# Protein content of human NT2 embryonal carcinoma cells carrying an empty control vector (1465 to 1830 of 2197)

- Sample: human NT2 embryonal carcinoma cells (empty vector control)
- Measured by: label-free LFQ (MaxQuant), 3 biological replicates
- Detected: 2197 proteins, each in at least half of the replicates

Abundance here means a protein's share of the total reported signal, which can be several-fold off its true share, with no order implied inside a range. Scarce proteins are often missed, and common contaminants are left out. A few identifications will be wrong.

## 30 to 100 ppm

| gene name | protein |
| --- | --- |
| AAR2 | Protein AAR2 homolog |
| AATF | Protein AATF |
| ABHD10 | Palmitoyl-protein thioesterase ABHD10, mitochondrial |
| ABI2 | Abl interactor 2 |
| ACBD7 | Acyl-CoA-binding domain-containing protein 7 |
| ACOT13 | Acyl-coenzyme A thioesterase 13 |
| ACYP1 | Acylphosphatase-1 |
| AGK | Acylglycerol kinase, mitochondrial |
| AHCYL1/AHCYL2 | S-adenosylhomocysteine hydrolase-like protein 1 |
| AKT1S1 | Proline-rich AKT1 substrate 1 |
| ALDH16A1 | Aldehyde dehydrogenase family 16 member A1 |
| ALPL | Alkaline phosphatase, tissue-nonspecific isozyme |
| AP1G1 | AP-1 complex subunit gamma-1 |
| AP3M1/AP3M2 | AP-3 complex subunit mu-1 |
| APPL1 | DCC-interacting protein 13-alpha |
| ARFGEF1 | Brefeldin A-inhibited guanine nucleotide-exchange protein 1 |
| ARMC6 | Armadillo repeat-containing protein 6 |
| ASPH | Aspartyl/asparaginyl beta-hydroxylase |
| ASS1 | Argininosuccinate synthase |
| ATP2B1 | Plasma membrane calcium-transporting ATPase 1 |
| ATXN10 | Ataxin-10 |
| BAG4 | BAG family molecular chaperone regulator 4 |
| BCAP31 | B-cell receptor-associated protein 31 |
| BLVRB | Flavin reductase (NADPH) |
| BST2 | Bone marrow stromal antigen 2 |
| CASC3 | Protein CASC3 |
| CCDC50 | Coiled-coil domain-containing protein 50 |
| CDC42 | Cell division control protein 42 homolog |
| CDC73 | Parafibromin |
| CDH3 | Cadherin-3 |
| CENPF | Centromere protein F |
| CEP43 | Centrosomal protein 43 |
| CERS2 | Ceramide synthase 2 |
| CGN | Cingulin |
| CHCHD3 | MICOS complex subunit MIC19 |
| CHCHD4 | Mitochondrial intermembrane space import and assembly protein 40 |
| CHTOP | Chromatin target of PRMT1 protein |
| CLPP | ATP-dependent Clp protease proteolytic subunit, mitochondrial |
| CNOT7 | CCR4-NOT transcription complex subunit 7 |
| COA6 | Cytochrome c oxidase assembly factor 6 homolog |
| COIL | Coilin |
| COPS2 | COP9 signalosome complex subunit 2 |
| COPS4 | COP9 signalosome complex subunit 4 |
| COPS5 | COP9 signalosome complex subunit 5 |
| COPS6 | COP9 signalosome complex subunit 6 |
| CPNE1 | Copine-1 |
| CPOX | Oxygen-dependent coproporphyrinogen-III oxidase, mitochondrial |
| CPPED1 | Serine/threonine-protein phosphatase CPPED1 |
| CPSF3 | Cleavage and polyadenylation specificity factor subunit 3 |
| CPSF4 | Cleavage and polyadenylation specificity factor subunit 4 |
| CPSF7 | Cleavage and polyadenylation specificity factor subunit 7 |
| CPT2 | Carnitine O-palmitoyltransferase 2, mitochondrial |
| CRTAP | Cartilage-associated protein |
| CSTF1 | Cleavage stimulation factor subunit 1 |
| CTPS2 | CTP synthase 2 |
| CYB5A | Cytochrome b5 |
| CYFIP1/CYFIP2 | Cytoplasmic FMR1-interacting protein 1 |
| DARS2 | Aspartate--tRNA ligase, mitochondrial |
| DCP1B | mRNA-decapping enzyme 1B |
| DCXR | L-xylulose reductase |
| DDAH2 | Putative hydrolase DDAH2 |
| DIS3 | Exosome complex exonuclease RRP44 |
| DOHH | Deoxyhypusine hydroxylase |
| ECH1 | Delta(3,5)-Delta(2,4)-dienoyl-CoA isomerase, mitochondrial |
| EDC3 | Enhancer of mRNA-decapping protein 3 |
| EHMT1 | Histone-lysine N-methyltransferase EHMT1 |
| EIF2B5 | Translation initiation factor eIF2B subunit epsilon |
| EMD | Emerin |
| EPS15 | Epidermal growth factor receptor substrate 15 |
| EPS8L2 | Epidermal growth factor receptor kinase substrate 8-like protein 2 |
| FAF1 | FAS-associated factor 1 |
| FANCI | Fanconi anemia group I protein |
| FSTL1 | Follistatin-related protein 1 |
| GGH | Gamma-glutamyl hydrolase |
| GIGYF2 | GRB10-interacting GYF protein 2 |
| GINS3 | DNA replication complex GINS protein PSF3 |
| GLYR1 | Cytokine-like nuclear factor N-PAC |
| GNG12 | Guanine nucleotide-binding protein G(I)/G(S)/G(O) subunit gamma-12 |
| GOLIM4 | Golgi integral membrane protein 4 |
| GPX4 | Phospholipid hydroperoxide glutathione peroxidase GPX4 |
| GPX7 | Glutathione peroxidase 7 |
| GTF2E1 | General transcription factor IIE subunit 1 |
| GTF2F2 | General transcription factor IIF subunit 2 |
| GTF3C3 | General transcription factor 3C polypeptide 3 |
| GYG1 | Glycogenin-1 |
| HADH | Hydroxyacyl-coenzyme A dehydrogenase, mitochondrial |
| HDGFL3 | Hepatoma-derived growth factor-related protein 3 |
| HDHD5 | Haloacid dehalogenase-like hydrolase domain-containing 5 |
| HEXB | Beta-hexosaminidase subunit beta |
| HEXIM1 | Protein HEXIM1 |
| HIBADH | 3-hydroxyisobutyrate dehydrogenase, mitochondrial |
| HPCAL1/HPCA/NCALD | Hippocalcin-like protein 1 |
| IFT27 | Intraflagellar transport protein 27 homolog |
| INTS13 | Integrator complex subunit 13 |
| INTS3 | Integrator complex subunit 3 |
| IQGAP2 | Ras GTPase-activating-like protein IQGAP2 |
| IRF2BPL | Probable E3 ubiquitin-protein ligase IRF2BPL |
| IST1 | IST1 homolog |
| KDM1A | Lysine-specific histone demethylase 1A |
| KIF1C/KIF1B | Kinesin-like protein KIF1C |
| KIF2A | Kinesin-like protein KIF2A |
| KIF5C | Kinesin heavy chain isoform 5C |
| LAMP1 | Lysosome-associated membrane glycoprotein 1 |
| LAMTOR1 | Ragulator complex protein LAMTOR1 |
| LEMD2 | LEM domain-containing protein 2 |
| LMAN2 | Vesicular integral-membrane protein VIP36 |
| MAP1S | Microtubule-associated protein 1S |
| MAP2K2 | Dual specificity mitogen-activated protein kinase kinase 2 |
| MAP4K4 | Mitogen-activated protein kinase kinase kinase kinase 4 |
| MAP7D1 | MAP7 domain-containing protein 1 |
| MCTS1/MCTS2 | Malignant T-cell-amplified sequence 1 |
| MED4 | Mediator of RNA polymerase II transcription subunit 4 |
| MMTAG2 | Multiple myeloma tumor-associated protein 2 |
| MOV10 | Helicase MOV-10 |
| MRE11 | Double-strand break repair protein MRE11 |
| MRPL15 | Large ribosomal subunit protein uL15m |
| MRPL39 | Large ribosomal subunit protein mL39 |
| MRPL4 | Large ribosomal subunit protein uL4m |
| MRPL50 | Large ribosomal subunit protein mL50 |
| MRPL58 | Large ribosomal subunit protein mL62 |
| MRRF | Ribosome-recycling factor, mitochondrial |
| MSI2 | RNA-binding protein Musashi homolog 2 |
| MTA3 | Metastasis-associated protein MTA3 |
| MYG1 | MYG1 exonuclease |
| NCLN | BOS complex subunit NCLN |
| NCOR2 | Nuclear receptor corepressor 2 |
| NDUFA10 | NADH dehydrogenase [ubiquinone] 1 alpha subcomplex subunit 10, mitochondrial |
| NDUFA4 | Cytochrome c oxidase subunit NDUFA4 |
| NDUFB4 | NADH dehydrogenase [ubiquinone] 1 beta subcomplex subunit 4 |
| NDUFV1 | NADH dehydrogenase [ubiquinone] flavoprotein 1, mitochondrial |
| NDUFV3 | NADH dehydrogenase [ubiquinone] flavoprotein 3, mitochondrial |
| NEFM | Neurofilament medium polypeptide |
| NOC2L | Nucleolar complex protein 2 homolog |
| NOL11 | Nucleolar protein 11 |
| NPLOC4 | Nuclear protein localization protein 4 homolog |
| NPTN | Neuroplastin |
| NRDC | Nardilysin |
| NUDCD2 | NudC domain-containing protein 2 |
| NUDCD3 | NudC domain-containing protein 3 |
| NUDT9 | ADP-ribose pyrophosphatase, mitochondrial |
| NUP210 | Nuclear pore membrane glycoprotein 210 |
| NUP43 | Nucleoporin Nup43 |
| OCIAD2 | OCIA domain-containing protein 2 |
| OGT | UDP-N-acetylglucosamine--peptide N-acetylglucosaminyltransferase 110 kDa subunit |
| PALS2 | Protein PALS2 |
| PDCD6 | Programmed cell death protein 6 |
| PDCL3 | Phosducin-like protein 3 |
| PDS5A | Sister chromatid cohesion protein PDS5 homolog A |
| PHC1 | Polyhomeotic-like protein 1 |
| PHF5A | PHD finger-like domain-containing protein 5A |
| PICALM | Phosphatidylinositol-binding clathrin assembly protein |
| PIPOX | Peroxisomal sarcosine oxidase |
| PITPNB | Phosphatidylinositol transfer protein beta isoform |
| PLCB3 | 1-phosphatidylinositol 4,5-bisphosphate phosphodiesterase beta-3 |
| PLOD3 | Multifunctional procollagen lysine hydroxylase and glycosyltransferase LH3 |
| PMPCB | Mitochondrial-processing peptidase subunit beta |
| PMVK | Phosphomevalonate kinase |
| POLD2 | DNA polymerase delta subunit 2 |
| POLDIP2 | Polymerase delta-interacting protein 2 |
| PPIL3 | Peptidyl-prolyl cis-trans isomerase-like 3 |
| PPM1B | Protein phosphatase 1B |
| PPP4R3A | Serine/threonine-protein phosphatase 4 regulatory subunit 3A |
| PRPF4 | U4/U6 small nuclear ribonucleoprotein Prp4 |
| PRRC1 | Protein PRRC1 |
| PRXL2A | Peroxiredoxin-like 2A |
| PSME1 | Proteasome activator complex subunit 1 |
| PSPH | Phosphoserine phosphatase |
| PTGR1 | Prostaglandin reductase 1 |
| PTK7 | Inactive tyrosine-protein kinase 7 |
| PTPN12 | Tyrosine-protein phosphatase non-receptor type 12 |
| RAB3B | Ras-related protein Rab-3B |
| RAB3GAP2 | Rab3 GTPase-activating protein non-catalytic subunit |
| RAB4A | Ras-related protein Rab-4A |
| RBBP5 | Retinoblastoma-binding protein 5 |
| RBFOX2 | RNA binding protein fox-1 homolog 2 |
| RBP1 | Retinol-binding protein 1 |
| RBPJ | Recombining binding protein suppressor of hairless |
| RFC2 | Replication factor C subunit 2 |
| RHOT2 | Mitochondrial Rho GTPase 2 |
| RIDA | 2-iminobutanoate/2-iminopropanoate deaminase |
| RNF20 | E3 ubiquitin-protein ligase BRE1A |
| RRM1 | Ribonucleoside-diphosphate reductase large subunit |
| RYBP | RING1 and YY1-binding protein |
| SCAF11 | Protein SCAF11 |
| SEC23B | Protein transport protein Sec23B |
| SEC24C | Protein transport protein Sec24C |
| SEC62 | Translocation protein SEC62 |
| SEPTIN10 | Septin-10 |
| SF3B4 | Splicing factor 3B subunit 4 |
| SIRT1 | NAD-dependent protein deacetylase sirtuin-1 |
| SLC38A2 | Sodium-coupled neutral amino acid symporter 2 |
| SLC7A3 | Cationic amino acid transporter 3 |
| SMARCB1 | SWI/SNF-related matrix-associated actin-dependent regulator of chromatin subfamily B member 1 |
| SMCHD1 | Structural maintenance of chromosomes flexible hinge domain-containing protein 1 |
| SMPD4 | Sphingomyelin phosphodiesterase 4 |
| SMYD5 | Protein-lysine N-trimethyltransferase SMYD5 |
| SNAPIN | SNARE-associated protein Snapin |
| SNCA | Alpha-synuclein |
| SNX27 | Sorting nexin-27 |
| SP3 | Transcription factor Sp3 |
| SPAG9 | C-Jun-amino-terminal kinase-interacting protein 4 |
| SPARC | SPARC |
| SRP54 | Signal recognition particle subunit SRP54 |
| STRN4 | Striatin-4 |
| STX6 | Syntaxin-6 |
| SUCLG1 | Succinate--CoA ligase [ADP/GDP-forming] subunit alpha, mitochondrial |
| SUCLG2 | Succinate--CoA ligase [GDP-forming] subunit beta, mitochondrial |
| SWAP70 | Switch-associated protein 70 |
| TAF15 | TATA-binding protein-associated factor 2N |
| TFAP2C | Transcription factor AP-2 gamma |
| THOP1 | Thimet oligopeptidase |
| THUMPD3 | tRNA (guanine(6)-N(2))-methyltransferase THUMP3 |
| TLE1 | Transducin-like enhancer protein 1 |
| TMCO1 | Calcium load-activated calcium channel |
| TMEM165 | Putative divalent cation/proton antiporter TMEM165 |
| TMEM263 | Transmembrane protein 263 |
| TMEM43 | Transmembrane protein 43 |
| TMEM9 | Proton-transporting V-type ATPase complex assembly regulator TMEM9 |
| TNPO3 | Transportin-3 |
| TPP1 | Tripeptidyl-peptidase 1 |
| TRIM25 | E3 ubiquitin/ISG15 ligase TRIM25 |
| TRIR | Telomerase RNA component interacting RNase |
| UBA5 | Ubiquitin-like modifier-activating enzyme 5 |
| UBAP1 | Ubiquitin-associated protein 1 |
| UBLCP1 | Ubiquitin-like domain-containing CTD phosphatase 1 |
| UBXN7 | UBX domain-containing protein 7 |
| UFD1 | Ubiquitin recognition factor in ER-associated degradation protein 1 |
| UQCC2 | Ubiquinol-cytochrome c reductase complex assembly factor 2 |
| USP11 | Ubiquitin carboxyl-terminal hydrolase 11 |
| USP14 | Ubiquitin carboxyl-terminal hydrolase 14 |
| UTP15 | U3 small nucleolar RNA-associated protein 15 homolog |
| VPS29 | Vacuolar protein sorting-associated protein 29 |
| VPS4B | Vacuolar protein sorting-associated protein 4B |
| VRK1 | Serine/threonine-protein kinase VRK1 |
| WDR3 | WD repeat-containing protein 3 |
| WDR74 | WD repeat-containing protein 74 |
| WIZ | Protein Wiz |
| ZMYM4 | Zinc finger MYM-type protein 4 |
| ZNF106 | Zinc finger protein 106 |
| ZNF428 | Zinc finger protein 428 |

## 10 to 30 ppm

| symbol | protein |
| --- | --- |
| AGFG1 | Arf-GAP domain and FG repeat-containing protein 1 |
| AHCTF1 | Protein ELYS |
| AIDA | Axin interactor, dorsalization-associated protein |
| ARFIP1 | Arfaptin-1 |
| ARMCX3 | Armadillo repeat-containing X-linked protein 3 |
| ATP6V0A1 | V-type proton ATPase 116 kDa subunit a 1 |
| BCAR1 | Breast cancer anti-estrogen resistance protein 1 |
| BLVRA | Biliverdin reductase A |
| CCDC51 | Mitochondrial potassium channel |
| CD320 | CD320 antigen |
| CLPTM1 | Putative lipid scramblase CLPTM1 |
| CNOT9 | CCR4-NOT transcription complex subunit 9 |
| COPS8 | COP9 signalosome complex subunit 8 |
| CPNE2/CPNE3/CPNE8/… | Copine-2 |
| CRYZ | Quinone oxidoreductase |
| CTNNBL1 | Beta-catenin-like protein 1 |
| CWC27 | Spliceosome-associated protein CWC27 homolog |
| DERA | Deoxyribose-phosphate aldolase |
| DSP | Desmoplakin |
| ECI2 | Enoyl-CoA delta isomerase 2 |
| EIF2AK2 | Interferon-induced, double-stranded RNA-activated protein kinase |
| ELAC2 | Zinc phosphodiesterase ELAC protein 2 |
| ELP1 | Elongator complex protein 1 |
| EMC2 | ER membrane protein complex subunit 2 |
| EPB41L5 | Band 4.1-like protein 5 |
| ERO1A | ERO1-like protein alpha |
| ESD | S-formylglutathione hydrolase |
| EXOSC7 | Exosome complex component RRP42 |
| FAHD2A/FAHD2B | Oxaloacetate tautomerase FAHD2A, mitochondrial |
| FAM98A | Protein FAM98A |
| GABARAPL2 | Gamma-aminobutyric acid receptor-associated protein-like 2 |
| GLUL | Glutamine synthetase |
| GNL2 | Nucleolar GTP-binding protein 2 |
| GOLM1 | Golgi membrane protein 1 |
| GPKOW | G-patch domain and KOW motifs-containing protein |
| GPS1 | COP9 signalosome complex subunit 1 |
| GTPBP1 | GTP-binding protein 1 |
| GXYLT1 | Glucoside xylosyltransferase 1 |
| HGS | Hepatocyte growth factor-regulated tyrosine kinase substrate |
| HM13 | Signal peptide peptidase |
| HMOX1 | Heme oxygenase 1 |
| IDH3B | Isocitrate dehydrogenase [NAD] subunit beta, mitochondrial |
| IKBIP | Inhibitor of nuclear factor kappa-B kinase-interacting protein |
| IPO4 | Importin-4 |
| ITGA5 | Integrin alpha-5 |
| ITGA6 | Integrin alpha-6 |
| JAKMIP3 | Janus kinase and microtubule-interacting protein 3 |
| JUND | Transcription factor JunD |
| KIF4A | Chromosome-associated kinesin KIF4A |
| KLF16 | Krueppel-like factor 16 |
| KYAT3 | Kynurenine--oxoglutarate transaminase 3 |
| LARP4 | La-related protein 4 |
| LMAN2L | VIP36-like protein |
| LPCAT1 | Lysophosphatidylcholine acyltransferase 1 |
| LRBA | Lipopolysaccharide-responsive and beige-like anchor protein |
| MAN2B1 | Lysosomal alpha-mannosidase |
| MAP2K6 | Dual specificity mitogen-activated protein kinase kinase 6 |
| MAZ | Myc-associated zinc finger protein |
| MED20 | Mediator of RNA polymerase II transcription subunit 20 |
| MGST3 | Glutathione S-transferase 3, mitochondrial |
| MRPL13 | Large ribosomal subunit protein uL13m |
| MRPL47 | Large ribosomal subunit protein uL29m |
| MRPS22 | Small ribosomal subunit protein mS22 |
| MRPS23 | Small ribosomal subunit protein mS23 |
| MYL6B | Myosin light chain 6B |
| MYO1B | Unconventional myosin-Ib |
| NAGK | N-acetyl-D-glucosamine kinase |
| NAPG | Gamma-soluble NSF attachment protein |
| NDUFA6 | NADH dehydrogenase [ubiquinone] 1 alpha subcomplex subunit 6 |
| NQO2 | Ribosyldihydronicotinamide dehydrogenase [quinone] |
| NSF | Vesicle-fusing ATPase |
| NUBP2 | Cytosolic Fe-S cluster assembly factor NUBP2 |
| NUCB2 | Nucleobindin-2 |
| OSBP | Oxysterol-binding protein 1 |
| P3H3 | Prolyl 3-hydroxylase 3 |
| PAFAH1B1 | Platelet-activating factor acetylhydrolase IB subunit beta |
| PAPOLA/PAPOLB | Poly(A) polymerase alpha |
| PAXBP1 | PAX3- and PAX7-binding protein 1 |
| PDHX | Pyruvate dehydrogenase protein X component, mitochondrial |
| PFN2 | Profilin-2 |
| PLOD1 | Procollagen-lysine,2-oxoglutarate 5-dioxygenase 1 |
| PON2 | Serum paraoxonase/arylesterase 2 |
| PPIC | Peptidyl-prolyl cis-trans isomerase C |
| PPID | Peptidyl-prolyl cis-trans isomerase D |
| PRCP | Lysosomal Pro-X carboxypeptidase |
| PRPF31 | U4/U6 small nuclear ribonucleoprotein Prp31 |
| PSMB7 | Proteasome subunit beta type-7 |
| PTCD3 | Small ribosomal subunit protein mS39 |
| PTGES2 | Prostaglandin E synthase 2 |
| PTRH2 | Peptidyl-tRNA hydrolase 2, mitochondrial |
| RAD21 | Double-strand-break repair protein rad21 homolog |
| RAD50 | DNA repair protein RAD50 |
| RAP1B/RAP1BL/RAP1A | Ras-related protein Rap-1b |
| REEP5 | Receptor expression-enhancing protein 5 |
| RNH1 | Ribonuclease inhibitor |
| SAMM50 | Sorting and assembly machinery component 50 homolog |
| SAP130 | Histone deacetylase complex subunit SAP130 |
| SCPEP1 | Retinoid-inducible serine carboxypeptidase |
| SEC11A | Signal peptidase complex catalytic subunit SEC11A |
| SEH1L | Nucleoporin SEH1 |
| SEMA6A | Semaphorin-6A |
| SIKE1 | Suppressor of IKBKE 1 |
| SKA3 | Spindle and kinetochore-associated protein 3 |
| SLC25A1 | Tricarboxylate transport protein, mitochondrial |
| SLC25A4 | ADP/ATP translocase 1 |
| SMARCD1 | SWI/SNF-related matrix-associated actin-dependent regulator of chromatin subfamily D member 1 |
| SPECC1L | Cytospin-A |
| STAM2 | Signal transducing adapter molecule 2 |
| STAT3 | Signal transducer and activator of transcription 3 |
| STX12 | Syntaxin-12 |
| TBC1D15 | TBC1 domain family member 15 |
| TBCD | Tubulin-specific chaperone D |
| TFCP2 | Alpha-globin transcription factor CP2 |
| TGS1 | Trimethylguanosine synthase |
| THOC7 | THO complex subunit 7 |
| TOX4/TOX3 | TOX high mobility group box family member 4 |
| TRIM24 | Transcription intermediary factor 1-alpha |
| UCK2 | Uridine-cytidine kinase 2 |
| UTP14A | U3 small nucleolar RNA-associated protein 14 homolog A |
| VAC14 | Protein VAC14 homolog |
| VPS45 | Vacuolar protein sorting-associated protein 45 |
| WASF2 | Actin-binding protein WASF2 |
| WDFY1 | WD repeat and FYVE domain-containing protein 1 |
| WDR36 | WD repeat-containing protein 36 |
| WDR44 | WD repeat-containing protein 44 |
| YY1/YY2 | Transcriptional repressor protein YY1 |